Title: EPCAM – Epithelial cell adhesion molecule, Bos taurus

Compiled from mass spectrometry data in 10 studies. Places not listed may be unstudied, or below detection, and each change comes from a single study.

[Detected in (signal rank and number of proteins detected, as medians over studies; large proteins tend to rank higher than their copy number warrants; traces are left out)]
submandibular gland	rank 740 of 3100 (1 study)
blastocyst	rank 950 of 2200 (2 studies, 900 to 1000)
kidney	rank 1700 of 5200 (1 study)
anterior pituitary	rank 1500 of 3800 (1 study)
rumen epithelium	rank 1500 of 3000 (1 study)
arcuate nucleus	rank 2000 of 4300 (1 study)

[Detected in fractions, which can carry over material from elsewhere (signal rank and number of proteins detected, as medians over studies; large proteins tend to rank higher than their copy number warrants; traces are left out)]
seminal plasma, extracellular vesicles	rank 120 of 1800 (1 study)
uterine fluid, extracellular vesicles	rank 150 of 1600 (2 studies)